Proteome of human EOL-1 eosinophilic leukemia cells (rows 1–243 of 5852)

EOL-1 is a human cell line from eosinophilic leukemia that carries the FIP1L1-PDGFRA kinase fusion. Whole-cell lysates of cultured cells were digested and measured by label-free mass spectrometry. The line was profiled as part of a panel of acute myeloid leukemia cell lines.

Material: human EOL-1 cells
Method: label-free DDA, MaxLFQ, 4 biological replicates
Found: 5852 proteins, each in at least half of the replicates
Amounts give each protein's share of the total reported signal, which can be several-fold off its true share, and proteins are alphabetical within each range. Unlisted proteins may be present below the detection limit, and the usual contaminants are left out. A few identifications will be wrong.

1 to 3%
ACTG1 [P63261]; EEF1A1/EEF1A1P5 [P68104].

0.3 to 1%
ACTN4 [O43707]; ALDOA [P04075]; CALR [P27797]; CFL1 [P23528]; EEF2 [P13639]; ENO1 [P06733]; FASN [P49327]; FLNA [P21333]; GAPDH [P04406]; H1-2 [P16403]; H2AC18/H2AC20 [Q6FI13]; H2BC4/H2BC12/H2BC12L/… [P62807]; H4C1 [P62805]; HNRNPA2B1 [P22626]; HNRNPU [Q00839]; HSP90AA1 [P07900]; HSP90AB1 [P08238]; HSPA5 [P11021]; HSPA8 [P11142]; HSPA9 [P38646]; HSPD1 [P10809]; LCP1 [P13796]; LDHA [P00338].
MSN [P26038]; MYH9 [P35579]; NCL [P19338]; NPM1 [P06748]; P4HB [P07237]; PGK1 [P00558]; PKM [P14618]; PPIA [P62937]; PRKDC [P78527]; TKT [P29401]; TPI1 [P60174]; TUBA1B [P68363]; TUBB [P07437]; YWHAE [P62258].

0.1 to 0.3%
ACLY [P53396]; ACTR3 [P61158]; AHNAK [Q09666]; AK2 [P54819]; ARHGDIB [P52566]; ATP5F1A [P25705]; ATP5F1B [P06576]; CALM1 [E7EMB3]; CANX [P27824]; CAP1 [Q01518]; CAT [P04040]; CCT2 [P78371]; CCT3 [P49368]; CCT4 [P50991]; CCT5 [P48643]; CCT6A [P40227]; CCT7 [Q99832]; CCT8 [P50990]; CLIC1 [O00299]; CLTC [Q00610]; CORO1A [P31146]; CSE1L [P55060]; DDX39B [Q13838]; DDX5 [P17844].
DHX9 [Q08211]; DYNC1H1 [Q14204]; EEF1D [P29692]; EEF1G [P26641]; EIF3A [Q14152]; EIF4A1 [P60842]; EIF5A/EIF5AL1 [P63241]; EPRS1 [P07814]; FABP5 [Q01469]; FLNB [O75369]; GANAB [Q14697]; GCN1 [Q92616]; GDI2 [P50395]; GPI [P06744]; GSTP1 [P09211]; H1-5 [P16401]; H3C15 [Q71DI3]; HNRNPA1 [P09651]; HNRNPA3 [P51991]; HNRNPC [P07910]; HNRNPD [Q14103]; HNRNPH1 [P31943]; HNRNPK [P61978]; HNRNPL [P14866].
HNRNPM [P52272]; HNRNPR [O43390]; HSP90B1 [P14625]; IDH2 [P48735]; ILF3 [Q12906]; IMPDH2 [P12268]; IQGAP1 [P46940]; KHSRP [Q92945]; KPNB1 [Q14974]; LDHB [P07195]; LGALS1 [P09382]; LMNB1 [P20700]; LRPPRC [P42704]; LYZ [P61626]; MACROH2A1 [O75367]; MAN2B1 [O00754]; MATR3 [A8MXP9]; MCM3 [P25205]; MCM4 [P33991]; MCM6 [Q14566]; MCM7 [P33993]; MDH2 [P40926]; MOB4 [Q9Y3A3]; MPO [P05164].
MTHFD1 [P11586]; NME2 [P22392]; PA2G4 [Q9UQ80]; PABPC1 [P11940]; PAICS [P22234]; PARK7 [Q99497]; PARP1 [P09874]; PCBP1 [Q15365]; PCNA [P12004]; PDIA3 [P30101]; PEBP1 [P30086]; PFN1 [P07737]; PGAM1 [P18669]; PGD [P52209]; PHB1 [P35232]; PLEC [Q15149]; PPP2R1A [P30153]; PRDX1 [Q06830]; PRDX2 [P32119]; PRDX6 [P30041]; PRPF8 [Q6P2Q9]; PRTN3 [P24158]; PSME1 [Q06323]; PTBP1 [P26599].
PTMA [P06454]; PTPN6 [P29350]; RACK1 [P63244]; RAN [P62826]; RBBP4 [Q09028]; RNH1 [P13489]; RPL10A [P62906]; RPL11 [P62913]; RPL12 [P30050]; RPL15 [P61313]; RPL17 [P18621]; RPL3 [P39023]; RPL4 [P36578]; RPL6 [Q02878]; RPL7 [P18124]; RPL7A [P62424]; RPL8 [P62917]; RPLP0/RPLP0P6 [P05388]; RPLP2 [P05387]; RPN1 [P04843]; RPS10-NUDT3 [S4R435]; RPS12 [P25398]; RPS13 [P62277]; RPS19 [P39019].
RPS2 [P15880]; RPS27A [P62979]; RPS3 [P23396]; RPS3A [P61247]; RPS4X [P62701]; RPS5 [P46782]; RPS9 [P46781]; RPSA [P08865]; SAMHD1 [Q9Y3Z3]; SERBP1 [Q8NC51]; SET [Q01105]; SFPQ [P23246]; SLC25A6 [P12236]; SND1 [Q7KZF4]; SNRNP200 [O75643]; SOD1 [P00441]; SSB [P05455]; STIP1 [P31948]; STMN1 [P16949]; SYNCRIP [O60506]; TAGLN2 [P37802]; TALDO1 [P37837]; TCP1 [P17987]; TLN1 [Q9Y490].
TMSB4X [P62328]; TPM3 [P06753]; TRIM28 [Q13263]; TUFM [P49411]; TXN [P10599]; UBA1 [P22314]; VARS1 [P26640]; VCP [P55072]; VIM [P08670]; XRCC5 [P13010]; XRCC6 [P12956]; YWHAZ [P63104].

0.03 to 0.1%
AARS1 [P49588]; AHCY [P23526]; ANP32A [P39687]; ANXA2/ANXA2P2 [P07355]; APEX1 [P27695]; ATIC [P31939]; C1QBP [Q07021]; CAND1 [Q86VP6]; DDX21 [Q9NR30]; DDX3X [O00571]; DIAPH1 [O60610]; EIF3C/EIF3CL [Q99613]; EIF4G1 [Q04637]; ERP29 [P30040]; FH [P07954]; H3C1 [P68431]; HADHA [P40939]; HMGB1/HMGB1P1 [P09429]; HNRNPA0 [Q13151]; HSPA4 [P34932]; IPO5 [O00410].
ITGAL [P20701]; LAP3 [P28838]; MCM2 [P49736]; MCM5 [P33992]; MDH1 [P40925]; NASP [P49321]; NONO [Q15233]; NUMA1 [Q14980]; PDIA6 [Q15084]; PPIB [P23284]; PRDX3 [P30048]; PTGES3 [Q15185]; RAC2 [P15153]; RPL13 [P26373]; RPL18 [Q07020]; RPL5 [P46777]; RPS11 [P62280]; RPS18 [P62269]; RPS6 [P62753]; SF3B1 [O75533]; SHMT2 [P34897].
TRIM16 [O95361]; TUBB4B [P68371]; VDAC1 [P21796]; WDR1 [O75083]; YWHAB [P31946]; YWHAG [P61981].

The most abundant proteins are the usual cytoskeletal, glycolytic, chaperone and histone proteins of a proliferating cell line. Catalase and the leukocyte actin-bundling protein plastin-2 (LCP1) also rank high.